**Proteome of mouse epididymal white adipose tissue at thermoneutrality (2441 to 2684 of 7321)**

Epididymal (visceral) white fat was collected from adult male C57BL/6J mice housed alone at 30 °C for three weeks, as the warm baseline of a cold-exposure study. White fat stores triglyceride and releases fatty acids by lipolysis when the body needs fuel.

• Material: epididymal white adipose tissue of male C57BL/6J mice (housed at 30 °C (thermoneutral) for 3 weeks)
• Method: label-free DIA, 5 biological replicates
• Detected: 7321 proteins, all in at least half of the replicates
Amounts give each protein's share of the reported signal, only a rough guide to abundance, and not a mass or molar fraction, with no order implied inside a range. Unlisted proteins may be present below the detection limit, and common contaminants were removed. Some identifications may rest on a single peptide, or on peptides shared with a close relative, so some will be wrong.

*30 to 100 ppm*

| symbol | protein name |
| --- | --- |
| Aarsd1 | Alanyl-tRNA editing protein Aarsd1 |
| Abca1 | Phospholipid-transporting ATPase ABCA1 |
| Abce1 | ATP-binding cassette sub-family E member 1 |
| Abhd11 | sn-1-specific diacylglycerol lipase ABHD11 |
| Acox3 | Peroxisomal acyl-coenzyme A oxidase 3 |
| Acsf3 | Malonate--CoA ligase ACSF3, mitochondrial |
| Acsl5 | Long-chain-fatty-acid--CoA ligase 5 |
| Actl6a | Actin-like protein 6A |
| Acy1 | Aminoacylase-1 |
| Adam10 | Disintegrin and metalloproteinase domain-containing protein 10 |
| Adpgk | ADP-dependent glucokinase |
| Agk | Acylglycerol kinase, mitochondrial |
| Agrn | Agrin |
| Ahcyl1 | S-adenosylhomocysteine hydrolase-like protein 1 |
| Anapc2 | Anaphase-promoting complex subunit 2 |
| Apob | Apolipoprotein B-100 |
| Appl1 | DCC-interacting protein 13-alpha |
| Arap1 | Arf-GAP with Rho-GAP domain, ANK repeat and PH domain-containing protein 1 |
| Arhgap17 | Rho GTPase-activating protein 17 |
| Arid1a/Anxa1 | AT-rich interactive domain-containing protein 1A |
| Arih1 | E3 ubiquitin-protein ligase ARIH1 |
| Arl15 | ADP-ribosylation factor-like protein 15 |
| Bag1 | BAG family molecular chaperone regulator 1 |
| Bank1 | B-cell scaffold protein with ankyrin repeats |
| Banp | Protein BANP |
| Brk1 | Protein BRICK1 |
| Cars1 | Cysteine--tRNA ligase, cytoplasmic |
| Ccnl1 | Cyclin-L1 |
| Ccs | Copper chaperone for superoxide dismutase |
| Cd2ap | CD2-associated protein |
| Celf2 | CUGBP Elav-like family member 2 |
| Chmp1a | Charged multivesicular body protein 1a |
| Clcc1 | Chloride channel CLIC-like protein 1 |
| Cnpy4 | Protein canopy homolog 4 |
| Coa3 | Cytochrome c oxidase assembly factor 3 homolog, mitochondrial |
| Cobll1 | Cordon-bleu protein-like 1 |
| Commd7 | COMM domain-containing protein 7 |
| Cpn1 | Carboxypeptidase N catalytic chain |
| Cpt1a | Carnitine O-palmitoyltransferase 1, liver isoform |
| Crtc3 | CREB-regulated transcription coactivator 3 |
| Cryzl1 | Quinone oxidoreductase-like protein 1 |
| Csf1r | Macrophage colony-stimulating factor 1 receptor |
| Cstf2/Cstf2t | Cleavage stimulation factor subunit 2 |
| Cul1 | Cullin-1 |
| Cul2 | Cullin-2 |
| Cul3 | Cullin-3 |
| Cyp27a1 | Sterol 26-hydroxylase, mitochondrial |
| Cyp4v2 | Cytochrome P450 4V2 |
| Dbn1 | Drebrin |
| Dcxr | L-xylulose reductase |
| Ddah1 | N(G),N(G)-dimethylarginine dimethylaminohydrolase 1 |
| Ddx6 | Probable ATP-dependent RNA helicase DDX6 |
| Dhx15 | ATP-dependent RNA helicase DHX15 |
| Dnajb4 | DnaJ homolog subfamily B member 4 |
| Dnajc8 | DnaJ homolog subfamily C member 8 |
| Dop1b | Protein DOP1B |
| Dpp7 | Dipeptidyl peptidase 2 |
| Eea1 | Early endosome antigen 1 |
| Eif2a | Eukaryotic translation initiation factor 2A |
| Eif2s2 | Eukaryotic translation initiation factor 2 subunit 2 |
| Eif4ebp1 | Eukaryotic translation initiation factor 4E-binding protein 1 |
| Eif5b | Eukaryotic translation initiation factor 5B |
| Emc10 | ER membrane protein complex subunit 10 |
| Emc3 | ER membrane protein complex subunit 3 |
| Emc4 | ER membrane protein complex subunit 4 |
| Emilin1 | EMILIN-1 |
| Enoph1 | Enolase-phosphatase E1 |
| Epn1 | Epsin-1 |
| Ero1a | ERO1-like protein alpha |
| Esam | Endothelial cell-selective adhesion molecule |
| Exoc3 | Exocyst complex component 3 |
| Fan1 | Fanconi-associated nuclease 1 |
| Fcer1g | High affinity immunoglobulin epsilon receptor subunit gamma |
| Fgf1 | Fibroblast growth factor 1 |
| Fggy | FGGY carbohydrate kinase domain-containing protein |
| Fmr1/Fxr1/Fxr2 | Fragile X messenger ribonucleoprotein 1 |
| Gba1 | Lysosomal acid glucosylceramidase |
| Gbp7 | Guanylate-binding protein 7 |
| Gfpt1/Gfpt2 | Glutamine--fructose-6-phosphate aminotransferase [isomerizing] 1 |
| Ghitm | Growth hormone-inducible transmembrane protein |
| Glb1l2 | Beta-galactosidase-1-like protein 2 |
| Gls | Glutaminase kidney isoform, mitochondrial |
| Gmds | GDP-mannose 4,6 dehydratase |
| Golt1b | Vesicle transport protein GOT1B |
| Gpm6a | Neuronal membrane glycoprotein M6-a |
| Gstm7 | Glutathione S-transferase Mu 7 |
| Gvin1 | Interferon-induced very large GTPase 1 |
| Herc4 | Probable E3 ubiquitin-protein ligase HERC4 |
| Hmgcs1 | Hydroxymethylglutaryl-CoA synthase, cytoplasmic |
| Hook3 | Protein Hook homolog 3 |
| Htatip2 | Protein HTATIP2 |
| Hycc1 | Hyccin |
| Ier3ip1 | Immediate early response 3-interacting protein 1 |
| Igfals | Insulin-like growth factor-binding protein complex acid labile subunit |
| Inpp5a | Inositol polyphosphate-5-phosphatase A |
| Ipo4 | Importin-4 |
| Iqgap2 | Ras GTPase-activating-like protein IQGAP2 |
| Itgam | Integrin alpha-M |
| Jpt1 | Jupiter microtubule associated homolog 1 |
| Kif5b | Kinesin-1 heavy chain |
| Kirrel1 | Kin of IRRE-like protein 1 |
| Lsm6 | U6 snRNA-associated Sm-like protein LSm6 |
| Maip1 | m-AAA protease-interacting protein 1, mitochondrial |
| Man2b2 | Epididymis-specific alpha-mannosidase |
| Man2c1 | Alpha-mannosidase 2C1 |
| Mars1 | Methionine--tRNA ligase, cytoplasmic |
| Mea1 | Male-enhanced antigen 1 |
| Metap1 | Methionine aminopeptidase 1 |
| Mia3 | Transport and Golgi organization protein 1 homolog |
| Mid1ip1 | Mid1-interacting protein 1 |
| Miga2 | Mitoguardin 2 |
| Mogs | Mannosyl-oligosaccharide glucosidase |
| Mt-Cyb | Cytochrome b |
| Mup2 | Major urinary protein 2 |
| Mycbp | c-Myc-binding protein |
| Naa11/Naa10 | N-alpha-acetyltransferase 11 |
| Napb/Napa | Beta-soluble NSF attachment protein |
| Napsa | Napsin-A |
| Nckap1 | Nck-associated protein 1 |
| Nes | Nestin |
| Nhlrc2 | NHL repeat-containing protein 2 |
| Nipsnap3b | Protein NipSnap homolog 3B |
| Nqo1 | NAD(P)H dehydrogenase [quinone] 1 |
| Nt5e | 5'-nucleotidase |
| Nucb2 | Nucleobindin-2 |
| Nudt2 | Bis(5'-nucleosyl)-tetraphosphatase [asymmetrical] |
| Nudt4 | Diphosphoinositol polyphosphate phosphohydrolase 2 |
| Nudt9 | ADP-ribose pyrophosphatase, mitochondrial |
| Nup62 | Nuclear pore glycoprotein p62 |
| Nup88 | Nuclear pore complex protein Nup88 |
| Ogt | UDP-N-acetylglucosamine--peptide N-acetylglucosaminyltransferase 110 kDa subunit |
| Osbpl8 | Oxysterol-binding protein-related protein 8 |
| Otud4 | OTU domain-containing protein 4 |
| Paip1 | Polyadenylate-binding protein-interacting protein 1 |
| Palld | Palladin |
| Papln | Papilin |
| Parp3 | Protein mono-ADP-ribosyltransferase PARP3 |
| Pdcd11 | Protein RRP5 homolog |
| Pdlim3 | PDZ and LIM domain protein 3 |
| Pex14 | Peroxisomal membrane protein PEX14 |
| Pex5 | Peroxisomal targeting signal 1 receptor |
| Phyh | Phytanoyl-CoA dioxygenase, peroxisomal |
| Plin3 | Perilipin-3 |
| Plxnb3 | Plexin-B3 |
| Pofut2 | GDP-fucose protein O-fucosyltransferase 2 |
| Ppfibp1 | Liprin-beta-1 |
| Ppih | Peptidyl-prolyl cis-trans isomerase H |
| Ppme1 | Protein phosphatase methylesterase 1 |
| Ppp6r3 | Serine/threonine-protein phosphatase 6 regulatory subunit 3 |
| Prkaa1 | 5'-AMP-activated protein kinase catalytic subunit alpha-1 |
| Prmt1 | Protein arginine N-methyltransferase 1 |
| Prpf40a | Pre-mRNA-processing factor 40 homolog A |
| Prpf8 | Pre-mRNA-processing-splicing factor 8 |
| Prune1 | Exopolyphosphatase PRUNE1 |
| Psmd10 | 26S proteasome non-ATPase regulatory subunit 10 |
| Psme3 | Proteasome activator complex subunit 3 |
| Pter | N-acetyltaurine hydrolase |
| Ptges2 | Prostaglandin E synthase 2 |
| Ptgs1 | Prostaglandin G/H synthase 1 |
| Ptprm | Receptor-type tyrosine-protein phosphatase mu |
| Rap1gds1 | Rap1 GTPase-GDP dissociation stimulator 1 |
| Rbms2/Rbms1 | RNA-binding motif, single-stranded-interacting protein 2 |
| Rbmxl1/Rbmx | RNA binding motif protein, X-linked-like-1 |
| Rbp7 | Retinoid-binding protein 7 |
| Rbpms | RNA-binding protein with multiple splicing |
| Rimoc1 | RAB7A-interacting MON1-CCZ1 complex subunit 1 |
| Rps24 | Small ribosomal subunit protein eS24 |
| Rragc | Ras-related GTP-binding protein C |
| Rrp7a | Ribosomal RNA-processing protein 7 homolog A |
| S100a9 | Protein S100-A9 |
| Scly | Selenocysteine lyase |
| Scrn1 | Secernin-1 |
| Sdf2l1 | Stromal cell-derived factor 2-like protein 1 |
| Serpinb8 | Serpin B8 |
| Sf3a3 | Splicing factor 3A subunit 3 |
| Shank3 | SH3 and multiple ankyrin repeat domains protein 3 |
| Skic3 | Superkiller complex protein 3 |
| Smap | Small acidic protein |
| Snap29 | Synaptosomal-associated protein 29 |
| Snrnp70 | U1 small nuclear ribonucleoprotein 70 kDa |
| Snrpd3 | Small nuclear ribonucleoprotein Sm D3 |
| Snx17 | Sorting nexin-17 |
| Snx27 | Sorting nexin-27 |
| Spart | Spartin |
| Src/Hck/Lyn/… | Proto-oncogene tyrosine-protein kinase Src |
| Srsf10 | Serine/arginine-rich splicing factor 10 |
| Ssr3 | Translocon-associated protein subunit gamma |
| Stat3 | Signal transducer and activator of transcription 3 |
| Stat5a/Stat5b | Signal transducer and activator of transcription 5A |
| Sumf2 | Inactive C-alpha-formylglycine-generating enzyme 2 |
| Svil | Supervillin |
| Tap1 | Antigen peptide transporter 1 |
| Tbc1d9b | TBC1 domain family member 9B |
| Tdrp | Testis development-related protein |
| Tenm4 | Teneurin-4 |
| Tiprl | TIP41-like protein |
| Tmem119 | Transmembrane protein 119 |
| Tomm40 | Mitochondrial import receptor subunit TOM40 homolog |
| Tomm70 | Mitochondrial import receptor subunit TOM70 |
| Tpr | Nucleoprotein TPR |
| Tpsb2 | Tryptase beta-2 |
| Tsg101 | Tumor susceptibility gene 101 protein |
| Tsnax | Translin-associated protein X |
| Ttc21b | Tetratricopeptide repeat protein 21B |
| Txnrd2 | Thioredoxin reductase 2, mitochondrial |
| U2af2 | Splicing factor U2AF 65 kDa subunit |
| Ubac1 | Ubiquitin-associated domain-containing protein 1 |
| Ube2d2b | Ubiquitin-conjugating enzyme E2 D2B |
| Ube2r2 | Ubiquitin-conjugating enzyme E2 R2 |
| Ube2v2 | Ubiquitin-conjugating enzyme E2 variant 2 |
| Ubl4a | Ubiquitin-like protein 4A |
| Vamp8 | Vesicle-associated membrane protein 8 |
| Vcan | Versican core protein |
| Vti1a | Vesicle transport through interaction with t-SNAREs homolog 1A |
| Xpo4 | Exportin-4 |
| Yipf5 | Protein YIPF5 |
| Zng1 | Zinc-regulated GTPase metalloprotein activator 1 |
| Znrf2 | E3 ubiquitin-protein ligase ZNRF2 |

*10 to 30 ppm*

| gene | protein |
| --- | --- |
| Cd44 | CD44 antigen |
| Clpx | ATP-dependent clpX-like chaperone, mitochondrial |
| Denr | Density-regulated protein |
| Dolk | Dolichol kinase |
| Drg2 | Developmentally-regulated GTP-binding protein 2 |
| Glmp | Glycosylated lysosomal membrane protein |
| Gpam | Glycerol-3-phosphate acyltransferase 1, mitochondrial |
| Hmbs | Porphobilinogen deaminase |
| Hmgb3 | High mobility group protein B3 |
| Iigp1 | Interferon-inducible GTPase 1 |
| Itga5 | Integrin alpha-5 |
| Itsn1 | Intersectin-1 |
| Kif5a/Kif5b | Kinesin heavy chain isoform 5A |
| Map3k3 | Mitogen-activated protein kinase kinase kinase 3 |
| Me2 | NAD-dependent malic enzyme, mitochondrial |
| Mix23 | Protein MIX23 |
| Naprt | Nicotinate phosphoribosyltransferase |
| Pbdc1 | Protein PBDC1 |
| Pithd1 | PITH domain-containing protein 1 |
| Tars3/Tars1 | Threonine--tRNA ligase 2, cytoplasmic |
| Tbcc | Tubulin-specific chaperone C |
| Thumpd1 | THUMP domain-containing protein 1 |
| Tmem245 | Transmembrane protein 245 |
| Tmem65 | Transmembrane protein 65 |
| Txnip | Thioredoxin-interacting protein |
| Znf185 | Zinc finger protein 185 |